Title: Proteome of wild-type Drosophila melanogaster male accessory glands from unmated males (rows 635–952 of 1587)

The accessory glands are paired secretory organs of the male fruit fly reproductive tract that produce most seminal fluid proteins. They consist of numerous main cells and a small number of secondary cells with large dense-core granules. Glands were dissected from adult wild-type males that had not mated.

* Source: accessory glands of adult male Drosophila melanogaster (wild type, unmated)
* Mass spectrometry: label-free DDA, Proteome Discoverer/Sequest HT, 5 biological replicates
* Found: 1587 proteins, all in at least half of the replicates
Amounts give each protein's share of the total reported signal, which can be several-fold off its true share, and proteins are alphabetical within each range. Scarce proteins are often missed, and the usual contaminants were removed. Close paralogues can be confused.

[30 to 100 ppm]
{"Gene name": "Aats-asn", "Protein name": "Asparagine--tRNA ligase"}
{"Gene name": "Acbp2", "Protein name": "Acyl-CoA-binding protein homolog"}
{"Gene name": "Actn", "Protein name": "Alpha-actinin, sarcomeric"}
{"Gene name": "Alat", "Protein name": "alanine transaminase"}
{"Gene name": "alpha-Man-II", "Protein name": "Alpha-mannosidase"}
{"Gene name": "alphaSnap", "Protein name": "Alpha-soluble NSF attachment protein"}
{"Gene name": "Apt1", "Protein name": "palmitoyl-protein hydrolase"}
{"Gene name": "Arf4", "Protein name": "ADP ribosylation factor 4"}
{"Gene name": "ArfGAP3", "Protein name": "ADP-ribosylation factor GTPase activating protein 3, isoform E"}
{"Gene name": "Arl1", "Protein name": "ADP-ribosylation factor-like protein 1"}
{"Gene name": "atl", "Protein name": "Atlastin"}
{"Gene name": "Bap", "Protein name": "AP complex subunit beta"}
{"Gene name": "BVR", "Protein name": "TA01656p1"}
{"Gene name": "Cam", "Protein name": "Calmodulin"}
{"Gene name": "CG10737", "Protein name": "Uncharacterized protein, isoform O"}
{"Gene name": "CG10992", "Protein name": "Cathepsin B1, isoform A"}
{"Gene name": "CG11977", "Protein name": "SCP domain-containing protein"}
{"Gene name": "CG12859", "Protein name": "Complex I-B15"}
{"Gene name": "CG1371", "Protein name": "Nodal modulator 3"}
{"Gene name": "CG15067", "Protein name": "Bomanin bicipital 2, isoform A"}
{"Gene name": "CG1516", "Protein name": "Pyruvate carboxylase"}
{"Gene name": "CG15394", "Protein name": "Uncharacterized protein, isoform C"}
{"Gene name": "CG17271", "Protein name": "Uncharacterized protein, isoform A"}
{"Gene name": "CG17896", "Protein name": "Probable methylmalonate-semialdehyde/malonate-semialdehyde dehydrogenase [acylating], mitochondrial"}
{"Gene name": "CG18749", "Protein name": "Procollagen-proline 4-dioxygenase"}
{"Gene name": "CG30410", "Protein name": "Ribose-5-phosphate isomerase"}
{"Gene name": "CG31075", "Protein name": "Uncharacterized protein, isoform A"}
{"Gene name": "CG3192", "Protein name": "NADH dehydrogenase [ubiquinone] 1 beta subcomplex subunit 8, mitochondrial"}
{"Gene name": "CG32833", "Protein name": "Peptidase S1 domain-containing protein"}
{"Gene name": "CG33214", "Protein name": "Golgi complex-localized glycoprotein 1, isoform A"}
{"Gene name": "CG33523", "Protein name": "Uncharacterized protein, isoform F"}
{"Gene name": "CG3364", "Protein name": "GH17623p"}
{"Gene name": "CG34041", "Protein name": "Uncharacterized protein, isoform E"}
{"Gene name": "CG34417", "Protein name": "Uncharacterized protein, isoform K"}
{"Gene name": "CG3621", "Protein name": "Complex I-B14.5a"}
{"Gene name": "CG41128", "Protein name": "MICOS complex subunit MIC10"}
{"Gene name": "CG42682", "Protein name": "Seminal fluid protein"}
{"Gene name": "CG43057-RA", "Protein name": "MIP06238p"}
{"Gene name": "CG43145", "Protein name": "BPTI/Kunitz inhibitor domain-containing protein"}
{"Gene name": "CG5276", "Protein name": "CG5276 protein"}
{"Gene name": "CG5355", "Protein name": "Post-proline cleaving enzyme"}
{"Gene name": "CG5903", "Protein name": "MICOS complex subunit"}
{"Gene name": "CG6045", "Protein name": "Aldehyde oxidase 3, isoform A"}
{"Gene name": "CG6950", "Protein name": "Cysteine-S-conjugate beta-lyase 2"}
{"Gene name": "CG7484", "Protein name": "CG7484 protein"}
{"Gene name": "CG8230", "Protein name": "Dymeclin"}
{"Gene name": "CG8306", "Protein name": "Putative fatty acyl-CoA reductase CG8306"}
{"Gene name": "CG8735", "Protein name": "Endoplasmic reticulum junction formation protein lunapark"}
{"Gene name": "CG9029", "Protein name": "Uncharacterized protein, isoform A"}
{"Gene name": "CG9231", "Protein name": "UPF0389 protein CG9231"}
{"Gene name": "CG9338", "Protein name": "UPAR/Ly6 domain-containing protein CG9338"}
{"Gene name": "CG9966", "Protein name": "IP13478p"}
{"Gene name": "Chd64", "Protein name": "Transgelin"}
{"Gene name": "chic", "Protein name": "Profilin"}
{"Gene name": "colt", "Protein name": "Congested-like trachea protein"}
{"Gene name": "crim", "Protein name": "UPAR/Ly6 domain-containing protein crim"}
{"Gene name": "Cyt-c-p", "Protein name": "Cytochrome c-2"}
{"Gene name": "Dak1", "Protein name": "UMP-CMP kinase"}
{"Gene name": "dHspB8", "Protein name": "LD37169p"}
{"Gene name": "Dmel\\CG11267", "Protein name": "10 kDa heat shock protein, mitochondrial"}
{"Gene name": "Dmel\\CG12121", "Protein name": "RE59932p"}
{"Gene name": "Dmel\\CG13220", "Protein name": "GEO09659p1"}
{"Gene name": "Dmel\\CG2004", "Protein name": "LD10016p"}
{"Gene name": "Dmel\\CG2915", "Protein name": "Zinc carboxypeptidase A 1"}
{"Gene name": "Dmel\\CG6766", "Protein name": "Endoplasmic reticulum lectin 1"}
{"Gene name": "Dmel\\CG7011", "Protein name": "Endoplasmic reticulum-Golgi intermediate compartment protein 3"}
{"Gene name": "Dmel\\CG7556", "Protein name": "GH07340p"}
{"Gene name": "Dmel\\CG8888", "Protein name": "GH26015p"}
{"Gene name": "Dmel\\CG9519", "Protein name": "GH23626p"}
{"Gene name": "Droj2", "Protein name": "DnaJ-like-2, isoform A"}
{"Gene name": "eIF3f1", "Protein name": "Eukaryotic translation initiation factor 3 subunit F-1"}
{"Gene name": "eIF3k", "Protein name": "Eukaryotic translation initiation factor 3 subunit K"}
{"Gene name": "Eip55E", "Protein name": "Gamma-cystathionase"}
{"Gene name": "Elf", "Protein name": "Eukaryotic translation release factor 3, isoform C"}
{"Gene name": "fau", "Protein name": "Uncharacterized protein, isoform H"}
{"Gene name": "fbp", "Protein name": "Fructose-bisphosphatase"}
{"Gene name": "Fdh", "Protein name": "Alcohol dehydrogenase class-3"}
{"Gene name": "Fkbp12", "Protein name": "Peptidyl-prolyl cis-trans isomerase Fkbp12"}
{"Gene name": "Fkbp13", "Protein name": "Peptidylprolyl isomerase"}
{"Gene name": "Galk", "Protein name": "GH11113p"}
{"Gene name": "Gar1", "Protein name": "H/ACA ribonucleoprotein complex subunit 1"}
{"Gene name": "Gbeta13F", "Protein name": "G protein beta-subunit 13F, isoform C"}
{"Gene name": "Gclm", "Protein name": "GCS light chain"}
{"Gene name": "Gip", "Protein name": "Putative hydroxypyruvate isomerase"}
{"Gene name": "Hex-C", "Protein name": "Phosphotransferase"}
{"Gene name": "His2Av", "Protein name": "Histone H2A"}
{"Gene name": "Hsc70-5", "Protein name": "Heat shock 70 kDa protein cognate 5"}
{"Gene name": "Hsp60A", "Protein name": "Heat shock protein 60A"}
{"Gene name": "Idh3b", "Protein name": "Isocitric dehydrogenase subunit beta"}
{"Gene name": "Jheh1", "Protein name": "Epoxide hydrolase"}
{"Gene name": "Kap-alpha3", "Protein name": "Importin subunit alpha"}
{"Gene name": "Karybeta3", "Protein name": "FI07923p"}
{"Gene name": "l(1)G0334", "Protein name": "Pyruvate dehydrogenase E1 component subunit alpha"}
{"Gene name": "l(3)03670", "Protein name": "Coiled-coil-helix-coiled-coil-helix domain containing 3"}
{"Gene name": "LamC", "Protein name": "Lamin-C"}
{"Gene name": "lectin-21Cb", "Protein name": "Lectin-21Cb"}
{"Gene name": "lost", "Protein name": "LD30155p"}
{"Gene name": "Mfe2", "Protein name": "Peroxisomal multifunctional enzyme type 2"}
{"Gene name": "Mlp60A", "Protein name": "Muscle LIM protein 1"}
{"Gene name": "Mlp84B", "Protein name": "Muscle LIM protein Mlp84B"}
{"Gene name": "Mp20", "Protein name": "Muscle-specific protein 20"}
{"Gene name": "Msp-300", "Protein name": "Muscle-specific protein 300 kDa, isoform G"}
{"Gene name": "mtacp1", "Protein name": "Acyl carrier protein"}
{"Gene name": "Mur82C", "Protein name": "Mucin related 82C"}
{"Gene name": "mys", "Protein name": "Integrin beta"}
{"Gene name": "Nap1", "Protein name": "LD21576p"}
{"Gene name": "nop5", "Protein name": "Nucleolar protein 58"}
{"Gene name": "Nop56", "Protein name": "Nucleolar protein 56"}
{"Gene name": "Nop60B", "Protein name": "H/ACA ribonucleoprotein complex subunit 4"}
{"Gene name": "Nph", "Protein name": "GEO09167p1"}
{"Gene name": "Obp44a", "Protein name": "Odorant-binding protein 44a, isoform A"}
{"Gene name": "Obp56i", "Protein name": "Odorant-binding protein 56i, isoform B"}
{"Gene name": "Osbp", "Protein name": "Oxysterol-binding protein"}
{"Gene name": "Pal1", "Protein name": "Peptidylamidoglycolate lyase"}
{"Gene name": "Pdhb", "Protein name": "Pyruvate dehydrogenase E1 component subunit beta, mitochondrial"}
{"Gene name": "Pect", "Protein name": "Phosphoethanolamine cytidylyltransferase, isoform C"}
{"Gene name": "Pep", "Protein name": "Zinc finger protein on ecdysone puffs"}
{"Gene name": "Pgd", "Protein name": "6-phosphogluconate dehydrogenase, decarboxylating"}
{"Gene name": "Pgi", "Protein name": "Glucose-6-phosphate isomerase"}
{"Gene name": "Pka-R2", "Protein name": "cAMP-dependent protein kinase type II regulatory subunit"}
{"Gene name": "PMCA", "Protein name": "Calcium-transporting ATPase"}
{"Gene name": "Polr2A", "Protein name": "DNA-directed RNA polymerase II subunit RPB1"}
{"Gene name": "Pp2A-29B", "Protein name": "Protein phosphatase PP2A regulatory subunit A"}
{"Gene name": "Prosalpha4", "Protein name": "Proteasome subunit alpha type-7-1"}
{"Gene name": "Prosalpha5", "Protein name": "Proteasome subunit alpha type-5"}
{"Gene name": "Prosbeta6", "Protein name": "Proteasome subunit beta type-1"}
{"Gene name": "Prosbeta7", "Protein name": "Proteasome subunit beta type-4"}
{"Gene name": "Prx5", "Protein name": "Peroxiredoxin-5"}
{"Gene name": "Rab7", "Protein name": "Ras-related protein Rab7"}
{"Gene name": "Rac1", "Protein name": "Rac1, isoform B"}
{"Gene name": "ran", "Protein name": "GTP-binding nuclear protein"}
{"Gene name": "Rbp2", "Protein name": "Eukaryotic translation initiation factor 4H"}
{"Gene name": "rgn", "Protein name": "BcDNA.GH11973"}
{"Gene name": "RhoL", "Protein name": "Ras-like GTP-binding protein RhoL"}
{"Gene name": "Rm62", "Protein name": "RNA helicase"}
{"Gene name": "RpL34a", "Protein name": "60S ribosomal protein L34"}
{"Gene name": "Rpn3", "Protein name": "Regulatory particle non-ATPase 3, isoform B"}
{"Gene name": "Rpn6", "Protein name": "Regulatory particle non-ATPase 6, isoform C"}
{"Gene name": "Rpt4", "Protein name": "Regulatory particle triple-A ATPase 4"}
{"Gene name": "Rpt6", "Protein name": "26S proteasome regulatory subunit 8"}
{"Gene name": "Rtnl1", "Protein name": "Reticulon-like protein"}
{"Gene name": "rump", "Protein name": "FI21236p1"}
{"Gene name": "Sc2", "Protein name": "Very-long-chain enoyl-CoA reductase"}
{"Gene name": "scb", "Protein name": "Integrin alpha-PS3"}
{"Gene name": "Sccpdh2", "Protein name": "RH49330p"}
{"Gene name": "Scsalpha1", "Protein name": "Succinate--CoA ligase [ADP/GDP-forming] subunit alpha, mitochondrial"}
{"Gene name": "sel", "Protein name": "Protein seele"}
{"Gene name": "Semp1", "Protein name": "Seminal metalloprotease 1"}
{"Gene name": "Sfp77F", "Protein name": "GEO11793p1"}
{"Gene name": "SLC5A11", "Protein name": "GH19970p"}
{"Gene name": "slgA", "Protein name": "Proline dehydrogenase"}
{"Gene name": "smt3", "Protein name": "Small ubiquitin-related modifier"}
{"Gene name": "Sod2", "Protein name": "Superoxide dismutase"}
{"Gene name": "Spn53F", "Protein name": "IP10416p"}
{"Gene name": "Sqor", "Protein name": "Sulfide:quinone oxidoreductase, mitochondrial"}
{"Gene name": "Srp19", "Protein name": "Signal recognition particle 19 kDa protein"}
{"Gene name": "ssp7", "Protein name": "GEO09608p1"}
{"Gene name": "Stoml2", "Protein name": "IP15825p"}
{"Gene name": "Surf4", "Protein name": "Surfeit locus protein 4 homolog"}
{"Gene name": "Syx5", "Protein name": "Syntaxin 5, isoform B"}
{"Gene name": "Tango5", "Protein name": "FI17817p1"}
{"Gene name": "Tim8", "Protein name": "Mitochondrial import inner membrane translocase subunit"}
{"Gene name": "TORIP", "Protein name": "LD31235p"}
{"Gene name": "TppII", "Protein name": "Tripeptidyl-peptidase 2"}
{"Gene name": "Tps1", "Protein name": "BcDNA.GH08860"}
{"Gene name": "Trx2", "Protein name": "Thioredoxin-2"}
{"Gene name": "Trxr1", "Protein name": "Thioredoxin reductase 1, mitochondrial"}
{"Gene name": "Tsp42Ed", "Protein name": "Tetraspanin"}
{"Gene name": "Uba5", "Protein name": "Ubiquitin-like modifier-activating enzyme 5"}
{"Gene name": "Uch", "Protein name": "Ubiquitin carboxyl-terminal hydrolase"}
{"Gene name": "udt", "Protein name": "LD32918p"}
{"Gene name": "Use1", "Protein name": "Vesicle transport protein USE1"}
{"Gene name": "vari", "Protein name": "Varicose, isoform C"}
{"Gene name": "VhaAC39-1", "Protein name": "V-type proton ATPase subunit d 1"}
{"Gene name": "Zasp52", "Protein name": "Z band alternatively spliced PDZ-motif protein 52, isoform U"}
{"Gene name": "Zasp66", "Protein name": "HL08110p"}
{"Gene name": "zetaCOP", "Protein name": "Coatomer subunit zeta"}

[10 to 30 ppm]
{"Gene": "Aats-lys", "Description": "Lysine--tRNA ligase"}
{"Gene": "Adi1", "Description": "Acireductone dioxygenase"}
{"Gene": "anon-WO0172774.24", "Description": "UBX domain-containing protein 4"}
{"Gene": "apolpp", "Description": "Apolipophorins"}
{"Gene": "Ar3", "Description": "BcDNA.GH10614"}
{"Gene": "Ar4", "Description": "LD24696p"}
{"Gene": "Arlr", "Description": "Endoribonuclease Arlr"}
{"Gene": "baf", "Description": "Barrier-to-autointegration factor"}
{"Gene": "Ccp84Ad", "Description": "Ccp84Ad"}
{"Gene": "Ccp84Ae", "Description": "Ccp84Ae"}
{"Gene": "Cdc42", "Description": "Cdc42, isoform C"}
{"Gene": "CG1041", "Description": "Carnitine O-Acetyl-Transferase, isoform B"}
{"Gene": "CG10616", "Description": ""}
{"Gene": "CG11306", "Description": "GDP-Man:Man(3)GlcNAc(2)-PP-Dol alpha-1,2-mannosyltransferase"}
{"Gene": "CG11664", "Description": "EG:BACR7A4.3 protein"}
{"Gene": "CG11781", "Description": "ER membrane protein complex subunit 6"}
{"Gene": "CG12558", "Description": "Intrepid"}
{"Gene": "CG15100", "Description": "Methionine--tRNA ligase, cytoplasmic"}
{"Gene": "CG1518", "Description": "Dolichyl-diphosphooligosaccharide--protein glycotransferase"}
{"Gene": "CG1598", "Description": "ATPase ASNA1 homolog"}
{"Gene": "CG17331", "Description": "Proteasome subunit beta"}
{"Gene": "CG18672", "Description": "Carbonic anhydrase"}
{"Gene": "CG2862", "Description": "Histidine triad nucleotide binding protein 1, isoform A"}
{"Gene": "CG31445", "Description": "Aminopeptidase"}
{"Gene": "CG3209", "Description": "Glycerol-3-phosphate acyltransferase 4, isoform E"}
{"Gene": "CG32444", "Description": "Aldose 1-epimerase"}
{"Gene": "CG34439", "Description": "Complex I-MWFE"}
{"Gene": "CG3446", "Description": "Complex I-B16.6"}
{"Gene": "CG3523", "Description": "3-hydroxyacyl-[acyl-carrier-protein] dehydratase"}
{"Gene": "CG3566", "Description": "Cytochrome b5"}
{"Gene": "CG3678", "Description": "ER membrane protein complex subunit 2B, isoform A"}
{"Gene": "CG3699", "Description": "EG:BACR7A4.14 protein"}
{"Gene": "CG43123", "Description": "Uncharacterized protein"}
{"Gene": "CG4645", "Description": "Protein YIPF"}
{"Gene": "CG5021", "Description": "Golgi apparatus membrane protein TVP23 homolog"}
{"Gene": "CG5804", "Description": "Acyl-CoA binding protein 5"}
{"Gene": "CG6459", "Description": "CG6459 protein"}
{"Gene": "CG7483", "Description": "Eukaryotic initiation factor 4A-III"}
{"Gene": "CG7712", "Description": "Complex I-B14"}
{"Gene": "CG7768", "Description": "Peptidyl-prolyl cis-trans isomerase"}
{"Gene": "CG8258", "Description": "CCT-theta"}
{"Gene": "CG8552", "Description": "Phosphatidic acid phospholipase A1, isoform D"}
{"Gene": "CG9140", "Description": "NADH dehydrogenase [ubiquinone] flavoprotein 1, mitochondrial"}
{"Gene": "CG9257", "Description": "Malectin domain-containing protein"}
{"Gene": "CG9702", "Description": "Uncharacterized protein, isoform A"}
{"Gene": "CG9953", "Description": "Serine protease K12H4.7"}
{"Gene": "chp", "Description": "Chaoptin, isoform C"}
{"Gene": "CkIIalpha", "Description": "Casein kinase IIalpha, isoform C"}
{"Gene": "Clc", "Description": "Clathrin light chain"}
{"Gene": "cold", "Description": "UPAR/Ly6 domain-containing protein cold"}
{"Gene": "Cp190", "Description": "Centrosome-associated zinc finger protein Cp190"}
{"Gene": "cPges", "Description": "Cytosolic Prostaglandin E synthase"}
{"Gene": "Cyp4e1", "Description": "Probable cytochrome P450 4e1"}
{"Gene": "Dbp80", "Description": "RNA helicase"}
{"Gene": "Ddrgk1", "Description": "DDRGK domain-containing protein 1"}
{"Gene": "Dmel\\CG14275", "Description": "GEO08095p1"}
{"Gene": "Dmel\\CG17121", "Description": "RH48101p"}
{"Gene": "Dmel\\CG17660", "Description": "GH17801p"}
{"Gene": "Dmel\\CG1902", "Description": "SD04017p"}
{"Gene": "Dmel\\CG3061", "Description": "RH07106p"}
{"Gene": "Dmel\\CG4598", "Description": "Enoyl-CoA delta isomerase 1, mitochondrial"}
{"Gene": "Dmel\\CG5958", "Description": "MIP26555p1"}
{"Gene": "Dmel\\CG6834", "Description": "FI23918p1"}
{"Gene": "eIF-4B", "Description": "Eukaryotic initiation factor 4B"}
{"Gene": "eIF-4E", "Description": "eIF-4F 25 kDa subunit"}
{"Gene": "eIF2beta", "Description": "Eukaryotic translation initiation factor 2 subunit 2"}
{"Gene": "elm", "Description": "Ethanol sensitive with low memory, isoform A"}
{"Gene": "Elongin-B", "Description": "Elongin B"}
{"Gene": "EMC8-9", "Description": "ER membrane protein complex subunit 8/9 homolog"}
{"Gene": "Fit1", "Description": "Unc-112-related protein"}
{"Gene": "Galphao", "Description": "G protein alpha o subunit"}
{"Gene": "Gap69C", "Description": "ADP-ribosylation factor GTPase activating protein 1, isoform A"}
{"Gene": "glo", "Description": "AT27789p"}
{"Gene": "glob1", "Description": "GEO09476p1"}
{"Gene": "Golgin84", "Description": "Golgin-84"}
{"Gene": "Grx3", "Description": "LD40224p"}
{"Gene": "Hibadh", "Description": "3-hydroxyisobutyrate dehydrogenase, mitochondrial"}
{"Gene": "His2A:CG33853", "Description": "Histone H2A"}
{"Gene": "hoip", "Description": "Ribonucloprotein"}
{"Gene": "Hrd3", "Description": "HMG-coA reductase degradation 3, isoform A"}
{"Gene": "Hsdl2", "Description": "Hydroxysteroid dehydrogenase-like protein 2"}
{"Gene": "Imp", "Description": "IGF-II mRNA-binding protein, isoform K"}
{"Gene": "Irp-1B", "Description": "Citrate hydro-lyase"}
{"Gene": "jar", "Description": "Jaguar, isoform L"}
{"Gene": "Jheh2", "Description": "Epoxide hydrolase"}
{"Gene": "Khc", "Description": "Kinesin heavy chain"}
{"Gene": "Lac", "Description": "Lachesin"}
{"Gene": "Lamp1", "Description": "Lysosome-associated membrane glycoprotein 5"}
{"Gene": "lark", "Description": "RNA-binding protein lark"}
{"Gene": "Lmpt", "Description": "Limpet, isoform N"}
{"Gene": "Ltn1", "Description": "E3 ubiquitin-protein ligase listerin"}
{"Gene": "Men", "Description": "Malic enzyme"}
{"Gene": "mge", "Description": "Mitochondrial import receptor subunit TOM22 homolog"}
{"Gene": "msk", "Description": "D-Importin 7/RanBP7"}
{"Gene": "mtd", "Description": "Oxidation resistance protein 1"}
{"Gene": "Mtor", "Description": "Nucleoprotein TPR"}
{"Gene": "ND-20", "Description": "Probable NADH dehydrogenase [ubiquinone] iron-sulfur protein 7, mitochondrial"}
{"Gene": "ND-23", "Description": "NADH dehydrogenase (ubiquinone) 23 kDa subunit"}
{"Gene": "Nlp", "Description": "Nucleoplasmin-like protein"}
{"Gene": "Npc2a", "Description": "NPC intracellular cholesterol transporter 2 homolog a"}
{"Gene": "Nrd1", "Description": "FI23714p1"}
{"Gene": "Nup358", "Description": "E3 SUMO-protein ligase RanBP2"}
{"Gene": "Paip1", "Description": "SD01637p"}
{"Gene": "Pebp1", "Description": "LP12095p"}
{"Gene": "PHGPx", "Description": "Glutathione peroxidase"}
{"Gene": "Pka-C1", "Description": "cAMP-dependent protein kinase catalytic subunit 1"}
{"Gene": "Pmm2", "Description": "Phosphomannomutase"}
{"Gene": "Ppt1", "Description": "Palmitoyl-protein thioesterase 1"}
{"Gene": "Prosbeta1", "Description": "Proteasome subunit beta"}
{"Gene": "Prosbeta2", "Description": "Proteasome subunit beta"}
{"Gene": "pzg", "Description": "LD15904p"}
{"Gene": "Rala", "Description": "small monomeric GTPase"}
{"Gene": "Rbp1-like", "Description": "RE47308p"}
{"Gene": "Reg-2", "Description": "Rhythmically expressed gene 2 protein"}
{"Gene": "rin", "Description": "AT27578p"}
{"Gene": "Rpn11", "Description": "26S proteasome non-ATPase regulatory subunit 14"}
{"Gene": "Rpn5", "Description": "GH11341p"}
{"Gene": "Rpn9", "Description": "26S proteasome non-ATPase regulatory subunit 13"}
{"Gene": "Sams", "Description": "S-adenosylmethionine synthase"}
{"Gene": "sau", "Description": "Golgi phosphoprotein 3 homolog sauron"}
{"Gene": "SdhC", "Description": "Succinate dehydrogenase cytochrome b560 subunit, mitochondrial"}
{"Gene": "Sec20", "Description": "IP18173p"}
{"Gene": "SF2", "Description": "LD40489p"}
{"Gene": "sip3", "Description": "RING-type E3 ubiquitin transferase"}
{"Gene": "sphinx2", "Description": "Sphinx2, isoform B"}
{"Gene": "SPoCk", "Description": "Secretory pathway calcium atpase, isoform G"}
{"Gene": "sqh", "Description": "CG3595"}
{"Gene": "Srp9", "Description": "Signal recognition particle 9 kDa protein"}
{"Gene": "Sucb", "Description": "Succinate--CoA ligase"}
{"Gene": "Tbp-1", "Description": "26S proteasome regulatory complex subunit p50"}
{"Gene": "Tcp-1zeta", "Description": "Chaperonin containing TCP1 subunit 6"}
{"Gene": "Tim23", "Description": "SD19278p"}
{"Gene": "Timp", "Description": "Tissue inhibitor of metalloproteinase"}
{"Gene": "Tm1", "Description": "Tropomyosin-1, isoforms 9A/A/B"}
{"Gene": "tmod", "Description": "Tropomodulin, isoform N"}
{"Gene": "Txl", "Description": "AT08565p"}
{"Gene": "Ubqn", "Description": "Ubiquilin-like protein"}
{"Gene": "Ufsp2", "Description": "Probable Ufm1-specific protease 2"}
{"Gene": "wupA", "Description": "Wings up A, isoform K"}
{"Gene": "Yif1", "Description": "Protein YIF1"}
{"Gene": "yps", "Description": "LD37574p"}